**clsC (Cardiolipin synthase C) in Escherichia coli [P75919]**

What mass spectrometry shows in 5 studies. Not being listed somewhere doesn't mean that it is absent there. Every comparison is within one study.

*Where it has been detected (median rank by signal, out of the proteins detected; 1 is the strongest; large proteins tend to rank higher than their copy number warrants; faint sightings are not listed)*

- cultured cells: rank 1900 of 2800 (3 studies, 1500 to 2000)

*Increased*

- Escherichia coli K-12 MG1655 cultures | lon E240K suppressor vs rnpA49 parent, both at 40 C | 1.6-fold (n=2)
- Escherichia coli K-12 MG1655 cultures | 5x rnpA49 amplification vs rnpA49 parent, both at 40 C | 1.5-fold (n=2)
- soluble fraction of E. coli delta metC cells grown in minimal medium to stationary phase | Resc4 expression vs natural metC expression | 2.4-fold (n=3)